Combined drought, high irradiance and heat stress and the leaf proteome of Carrizo citrange (Citrus sinensis × Poncirus trifoliata) (rows 1–183 of 367)

Carrizo citrange plants were held at 40°C under high light (1000 µmol photons m⁻² s⁻¹ for eight hours a day) for five days, and on the last day their roots were moved to dry perlite for 24 hours. Leaves were compared with those of unstressed plants. Carrizo tolerates this triple combination better than Cleopatra mandarin, which has been linked to better stomatal control and repair of the photosynthetic apparatus.

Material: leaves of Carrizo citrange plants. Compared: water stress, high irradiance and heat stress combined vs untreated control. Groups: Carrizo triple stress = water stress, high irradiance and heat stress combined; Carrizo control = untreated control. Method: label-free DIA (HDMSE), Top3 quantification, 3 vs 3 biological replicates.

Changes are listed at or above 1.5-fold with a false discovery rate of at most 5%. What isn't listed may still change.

Of 1355 proteins compared, 181 were higher and 186 lower in “Carrizo triple stress” than in “Carrizo control”.

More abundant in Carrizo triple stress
XP_006488309.1 – 17.4 kda class i heat shock protein-like [110×, 3/3 agree]
XP_006493186.1 – Small heat shock protein, chloroplastic isoform x1 [47×, 3/3 agree]
XP_006469964.1 – Small heat shock protein, chloroplastic [44×, 3/3 agree]
XP_006478285.1 – 22.0 kDa heat shock protein [34×, 3/3 agree]
XP_006469891.1 – Adp,atp carrier protein 3, mitochondrial [25×, 3/3 agree]
XP_006488422.1 – 17.3 kda class i heat shock protein-like [12×, 3/3 agree]
XP_006474456.1 – 17.3 kda class ii heat shock protein-like [12×, 3/3 agree]
XP_006480586.1 – L-ascorbate peroxidase 2, cytosolic [9×, 3/3 agree]
XP_006464806.1 – 30s ribosomal protein s20, chloroplastic [8.4×, 3/3 agree]
XP_006477860.1 – 21 kda seed protein-like isoform x2 [8×, 3/3 agree]
XP_006473752.1 – Dehydrin isoform x1 [7.7×, 3/3 agree]
XP_006477944.1 – 60s ribosomal protein l18a isoform x2 [7.2×, 3/3 agree]
XP_006490631.1 – Heat shock protein 83 [7×, 3/3 agree]
XP_006486883.1 – probable zinc metallopeptidase EGY3, chloroplastic [6.4×, 3/3 agree]
XP_006475174.1 – Late embryogenesis abundant protein lea14-a [6.4×, 3/3 agree]
XP_006478134.1 – Kunitz trypsin inhibitor 2 [6.1×, 3/3 agree]
XP_006478135.1 – Kunitz trypsin inhibitor 2-like [6.1×, 3/3 agree]
XP_006480766.1 – Probable mediator of rna polymerase ii transcription subunit 37e [5.3×, 3/3 agree]
XP_006486450.1 – 18.1 kda class i heat shock protein-like [5.1×, 3/3 agree]
XP_006476504.1 – Heat shock protein 83-like [5.1×, 3/3 agree]
XP_006477979.1 – Probable glutathione s-transferase [5×, 3/3 agree]
XP_006487844.1 – Dnaj protein homolog anj1 [4.9×, 3/3 agree]
XP_006471733.1 – 40s ribosomal protein s24-1 [4.9×, 3/3 agree]
XP_006465333.1 – 26.5 kda heat shock protein, mitochondrial [4.9×, 3/3 agree]
XP_006485192.1 – ferredoxin, root R-B1-like [4.9×, 3/3 agree]
XP_006488847.1 – Universal stress protein phos32 [4.8×, 3/3 agree]
XP_006484235.1 – Probable udp-arabinopyranose mutase 2 [4.5×, 3/3 agree]
XP_006470616.1 – chaperonin-like RbcX protein 2, chloroplastic [4.4×, 3/3 agree]
XP_006477255.1 – Hsp70-hsp90 organizing protein 3-like [4.3×, 3/3 agree]
XP_006484818.2 – 60s ribosomal protein l32-1 [4.1×, 3/3 agree]
XP_006492672.1 – Peroxidase 15 [4.1×, 3/3 agree]
NP_001275844.1 – Hsp90 protein [4×, 3/3 agree]
XP_006478524.1 – 60S ribosomal protein L24 [4×, 3/3 agree]
XP_006480674.1 – 40s ribosomal protein s23 [3.9×, 3/3 agree]
XP_006466659.1 – Salicylic acid-binding protein 2-like [3.9×, 3/3 agree]
XP_006470848.1 – cyanate hydratase-like isoform X1 [3.8×, 3/3 agree]
XP_006488895.1 – major allergen Pru ar 1-like isoform X2 [3.7×, 3/3 agree]
XP_006478132.1 – 21 kda seed protein-like [3.6×, 3/3 agree]
XP_006473574.1 – thioredoxin H1 [3.5×, 3/3 agree]
XP_006481080.1 – uncharacterized protein LOC102620461 [3.4×, 3/3 agree]
XP_015388282.1 – Endochitinase-like [3.4×, 3/3 agree]
XP_006486447.1 – 7-deoxyloganetic acid glucosyltransferase [3.3×, 3/3 agree]
XP_006485662.1 – 60s ribosomal protein l13-1 [3.2×, 3/3 agree]
XP_024949378.1 – protein DJ-1 homolog B-like [3.1×, 3/3 agree]
XP_006488427.1 – 17.3 kDa class I heat shock protein-like [3.1×, 3/3 agree]
XP_024955437.1 – Uncharacterized protein loc112498572 [3.1×, 3/3 agree]
XP_006472508.1 – protein CutA, chloroplastic isoform X1 [3.1×, 3/3 agree]
XP_006480159.1 – Glutaredoxin-c5, chloroplastic-like isoform x2 [3×, 3/3 agree]
NP_001275858.1 – Ethylene-induced esterase [2.9×, 3/3 agree]
XP_006476150.1 – Burp domain protein rd22 [2.8×, 3/3 agree]
XP_006494274.1 – linoleate 13S-lipoxygenase 2-1, chloroplastic [2.8×, 3/3 agree]
XP_024952535.1 – Dna damage-repair/toleration protein drt102 [2.8×, 3/3 agree]
XP_024953660.1 – Gdsl esterase/lipase at5g55050 [2.8×, 3/3 agree]
XP_006493527.1 – probable plastid-lipid-associated protein 4, chloroplastic isoform X1 [2.8×, 3/3 agree]
XP_006494602.1 – Peptidyl-prolyl cis-trans isomerase fkbp12 [2.8×, 3/3 agree]
XP_006490614.1 – protein SGT1 homolog B [2.7×, 3/3 agree]
NP_001307000.1 – Polygalacturonase inhibitor precursor [2.7×, 3/3 agree]
XP_006471013.1 – ferredoxin, leaf L-A-like [2.7×, 3/3 agree]
XP_006488039.1 – Cell division cycle protein 48 homolog [2.6×, 3/3 agree]
XP_006482080.1 – Aspartic proteinase pcs1 [2.6×, 3/3 agree]
XP_006477928.1 – Heme-binding protein 2 [2.6×, 3/3 agree]
XP_006494578.1 – Caffeic acid 3-o-methyltransferase-like [2.5×, 3/3 agree]
XP_006493620.1 – Protein dj-1 homolog b-like [2.5×, 3/3 agree]

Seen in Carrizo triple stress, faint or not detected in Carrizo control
XP_006488268.1 – histone H2B.3 [3/3 replicates]
XP_006466259.1 – 40S ribosomal protein S6 [3/3 replicates]
XP_006480920.1 – class I heat shock protein-like [3/3 replicates]
XP_006481491.1 – ubiquitin-NEDD8-like protein RUB2 [3/3 replicates]
XP_024952656.1 – 17.4 kDa class III heat shock protein [3/3 replicates]
XP_024953268.1 – eukaryotic initiation factor 4A-2 isoform X1 [3/3 replicates]
XP_006487643.1 – ubiquinol oxidase, mitochondrial [3/3 replicates]
XP_006486356.1 – aquaporin PIP1-5 [3/3 replicates]
XP_006474169.1 – mitochondrial outer membrane protein porin 4 [3/3 replicates]
XP_006470343.1 – 2-methylene-furan-3-one reductase-like [3/3 replicates]
XP_006467463.1 – calcyclin-binding protein isoform X1 [3/3 replicates]
XP_015385008.1 – LOW QUALITY PROTEIN, ATP-dependent 6-phosphofructokinase 6 [3/3 replicates]
XP_006494935.1 – alcohol dehydrogenase-like 7 [3/3 replicates]
XP_024953920.1 – anthranilate N-methyltransferase-like [3/3 replicates]
XP_006471940.1 – histone H2AX [3/3 replicates]
XP_006481819.1 – 60S acidic ribosomal protein P2-4 [3/3 replicates]
XP_006493301.1 – actin-101 [3/3 replicates]
XP_006484130.1 – nuclear transport factor 2B [3/3 replicates]
XP_024950002.1 – NADP-dependent alkenal double bond reductase P2-like [3/3 replicates]
XP_006479999.1 – probable pectinesterase/pectinesterase inhibitor 7 [3/3 replicates]
XP_015389343.2 – LOW QUALITY PROTEIN, 40S ribosomal protein S2-4 [3/3 replicates]
XP_024958020.1 – epidermis-specific secreted glycoprotein EP1-like [3/3 replicates]
XP_006492091.1 – pyrophosphate-energized vacuolar membrane proton pump [3/3 replicates]
XP_006487497.1 – probable aldo-keto reductase 2 [3/3 replicates]
XP_006485522.1 – uncharacterized protein LOC102619134 [3/3 replicates]
XP_015387776.1 – superoxide dismutase Fe, chloroplastic-like isoform X4 [3/3 replicates]

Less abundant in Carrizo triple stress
XP_006487137.1 – glycine-rich RNA-binding protein-like [8.4×, 2/2 agree]
XP_006491364.1 – granule-bound starch synthase 1, chloroplastic/amyloplastic [8.2×, 2/2 agree]
XP_006472918.1 – alcohol dehydrogenase [7.9×, 3/3 agree]
XP_006480754.1 – Histone h2b.4 [7.2×, 3/3 agree]
XP_006492369.1 – Long chain acyl-coa synthetase 1 [6.8×, 3/3 agree]
XP_006469674.1 – L-ascorbate oxidase homolog isoform X3 [5.7×, 2/2 agree]
XP_024957436.1 – glucose-1-phosphate adenylyltransferase large subunit 1-like isoform X2 [5.5×, 2/2 agree]
P49043 – Vacuolar-processing enzyme [5.3×, 2/2 agree]
XP_006474428.1 – eukaryotic initiation factor 4A-11 isoform X2 [5.3×, 3/3 agree]
XP_006467672.1 – Gdsl esterase/lipase at5g45910 [5.2×, 3/3 agree]
XP_024953233.1 – uncharacterized protein LOC102611970 isoform X2 [4.6×, 2/2 agree]
XP_006467448.1 – peroxisomal (S)-2-hydroxy-acid oxidase-like isoform X1 [4.6×, 3/3 agree]
XP_006484538.1 – Serine carboxypeptidase-like 35 [4.5×, 3/3 agree]
XP_006475531.1 – 12-oxophytodienoate reductase 3 [4.4×, 3/3 agree]
XP_006466405.1 – Probable xyloglucan endotransglucosylase/hydrolase protein 6 [4.4×, 3/3 agree]
XP_006474580.1 – Sucrose synthase [4.4×, 3/3 agree]
XP_006467679.1 – magnesium-chelatase subunit ChlI, chloroplastic [4.2×, 2/2 agree]
XP_006467989.1 – Thiamine thiazole synthase 2, chloroplastic [4.1×, 3/3 agree]
XP_006471284.1 – 3-oxo-Delta(4,5)-steroid 5-beta-reductase-like isoform X1 [4×, 3/3 agree]
XP_006487337.1 – probable cysteine protease RD19B [3.8×, 3/3 agree]
XP_006494720.1 – Linoleate 13s-lipoxygenase 2-1, chloroplastic [3.7×, 3/3 agree]
XP_006469451.1 – Fasciclin-like arabinogalactan protein 2 [3.5×, 3/3 agree]
XP_006466586.1 – Caffeoyl-coa o-methyltransferase-like [3.4×, 3/3 agree]
XP_006485687.1 – Probable aquaporin pip2-5 [3.4×, 3/3 agree]
XP_006482850.1 – Uncharacterized protein loc102610407 [3.3×, 3/3 agree]
XP_006476962.1 – Gdsl esterase/lipase at3g48460 [3.3×, 3/3 agree]
XP_006471636.1 – Pectin acetylesterase 8 [3.3×, 3/3 agree]
XP_024955156.1 – protein HOTHEAD-like isoform X2 [3.2×, 3/3 agree]
XP_006466732.1 – Probable xaa-pro aminopeptidase p isoform x1 [3.2×, 3/3 agree]
XP_006490742.1 – Beta-glucosidase 44-like [3.1×, 3/3 agree]
XP_006492396.1 – S-adenosylmethionine synthase 1 [3×, 3/3 agree]
XP_006474161.1 – Probable xyloglucan endotransglucosylase/hydrolase protein 23 [3×, 3/3 agree]
XP_006471725.1 – Dna damage-repair/toleration protein drt102 [2.9×, 3/3 agree]
XP_006464623.1 – probable pectinesterase/pectinesterase inhibitor 51 [2.9×, 3/3 agree]
XP_006484596.1 – Alcohol dehydrogenase-like 2 [2.9×, 3/3 agree]
XP_006473741.2 – Prolyl endopeptidase-like [2.8×, 3/3 agree]
XP_006493585.1 – Delta-1-pyrroline-5-carboxylate synthase-like isoform x2 [2.8×, 3/3 agree]
NP_001275838.1 – Glutamate decarboxylase-like [2.7×, 3/3 agree]
XP_006473782.1 – 1,4-alpha-glucan-branching enzyme 1, chloroplastic/amyloplastic-like isoform X5 [2.7×, 3/3 agree]
XP_006481028.1 – Uncharacterized protein loc102629866 isoform x1 [2.7×, 3/3 agree]
XP_006466183.1 – flavonol synthase/flavanone 3-hydroxylase [2.7×, 3/3 agree]
XP_006483510.1 – aspartyl protease family protein At5g10770-like [2.6×, 3/3 agree]
XP_006477999.1 – Photosystem ii 10 kda polypeptide, chloroplastic [2.6×, 3/3 agree]
XP_006475009.1 – glucan endo-1,3-beta-glucosidase 12 [2.6×, 3/3 agree]
XP_006494085.1 – Ferredoxin-dependent glutamate synthase, chloroplastic isoform x1 [2.6×, 3/3 agree]
XP_006493767.1 – Glyceraldehyde-3-phosphate dehydrogenase gapcp1, chloroplastic [2.5×, 3/3 agree]
XP_006480299.1 – S-adenosylmethionine synthase 2 [2.5×, 3/3 agree]
XP_006482729.1 – Udp-glucose 6-dehydrogenase 1 [2.5×, 3/3 agree]
XP_006464717.1 – Protochlorophyllide reductase, chloroplastic [2.5×, 3/3 agree]
XP_006475648.1 – Peroxisomal fatty acid beta-oxidation multifunctional protein aim1 [2.5×, 3/3 agree]
XP_006470954.1 – Ras-related protein raba2a [2.5×, 3/3 agree]
XP_006470731.1 – Serine--glyoxylate aminotransferase [2.5×, 3/3 agree]
XP_006469036.1 – protein trichome birefringence-like 39 [2.5×, 2/2 agree]
XP_006477146.1 – Peroxisomal acyl-coenzyme a oxidase 1 [2.5×, 3/3 agree]
XP_006489581.2 – basic 7S globulin-like [2.5×, 3/3 agree]
XP_006487078.1 – Probable carboxylesterase 12 [2.4×, 3/3 agree]
XP_015384519.1 – uncharacterized protein LOC102617951 isoform X2 [2.4×, 2/2 agree]
petD – Cytochrome b6-f complex subunit 4 [2.4×, 3/3 agree]
XP_006483938.1 – Glutamate--glyoxylate aminotransferase 2 [2.4×, 3/3 agree]
XP_006493557.1 – Tropinone reductase homolog at5g06060-like [2.4×, 3/3 agree]
XP_006470306.1 – Adp-ribosylation factor 1 [2.4×, 3/3 agree]
XP_006469685.1 – Aconitate hydratase, cytoplasmic isoform x1 [2.4×, 3/3 agree]
XP_006464371.1 – Nad-dependent malic enzyme 62 kda isoform, mitochondrial [2.4×, 3/3 agree]

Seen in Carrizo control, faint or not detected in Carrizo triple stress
XP_006473789.1 – catalase-like isoform X1 [3/3 replicates]
XP_006474427.1 – eukaryotic initiation factor 4A-15-like [3/3 replicates]
XP_006482576.1 – tubulin alpha-2 chain isoform X1 [3/3 replicates]
XP_024948062.1 – cyanate hydratase-like isoform X2 [3/3 replicates]
XP_006494804.1 – peroxidase A2-like [3/3 replicates]
XP_006490701.1 – non-functional NADPH-dependent codeinone reductase 2-like [3/3 replicates]
XP_006490393.1 – tubulin beta-1 chain [3/3 replicates]
XP_006490094.2 – 21 kDa protein [3/3 replicates]
XP_024952206.1 – tetraketide alpha-pyrone reductase 1-like isoform X3 [3/3 replicates]
XP_006464413.1 – ras-related protein RABD2a [3/3 replicates]
XP_006466826.1 – gamma carbonic anhydrase 1, mitochondrial [3/3 replicates]
XP_006483084.1 – eukaryotic translation initiation factor 5A-2 [3/3 replicates]
XP_006468997.1 – phospholipase A1-IIdelta [3/3 replicates]
XP_006492787.1 – uncharacterized protein LOC102628405 isoform X1 [3/3 replicates]
XP_006467061.1 – isocitrate dehydrogenase NAD regulatory subunit 1, mitochondrial [3/3 replicates]
XP_015381399.1 – gamma-glutamyl hydrolase 1-like isoform X4 [3/3 replicates]
XP_006471655.1 – probable aldo-keto reductase 1 isoform X4 [3/3 replicates]
XP_006474556.1 – probable pectinesterase/pectinesterase inhibitor 12 [3/3 replicates]
XP_006488286.1 – UDP-glucuronic acid decarboxylase 6 [3/3 replicates]
XP_024958666.1 – S-adenosylmethionine synthase [3/3 replicates]
XP_006465262.1 – shikimate O-hydroxycinnamoyltransferase-like [3/3 replicates]
XP_006467438.1 – peroxidase 42 [3/3 replicates]
XP_006468946.1 – probable xyloglucan endotransglucosylase/hydrolase protein 5 [3/3 replicates]
XP_006488483.1 – uncharacterized protein LOC102611033 [3/3 replicates]
XP_006481585.1 – NDR1/HIN1-like protein 1 [3/3 replicates]
XP_006481856.1 – 40S ribosomal protein S5-like [3/3 replicates]
XP_006493443.1 – ribulose bisphosphate carboxylase/oxygenase activase, chloroplastic isoform X1 [3/3 replicates]
XP_006471703.1 – perakine reductase-like [3/3 replicates]
XP_006487422.1 – peptidyl-prolyl cis-trans isomerase 1 [3/3 replicates]
XP_024956803.1 – peptidyl-prolyl cis-trans isomerase CYP19-4-like isoform X5 [3/3 replicates]
XP_006486645.1 – endochitinase-like [3/3 replicates]

Small heat shock proteins and HSP83 rise together with dehydrin, LEA14 and Kunitz trypsin inhibitors, combining heat and dehydration responses. Enzymes of starch and sucrose metabolism (granule-bound starch synthase, ADP-glucose pyrophosphorylase large subunit, sucrose synthase) fall, as do 13-lipoxygenase 2-1 and 12-oxophytodienoate reductase 3 of jasmonate synthesis.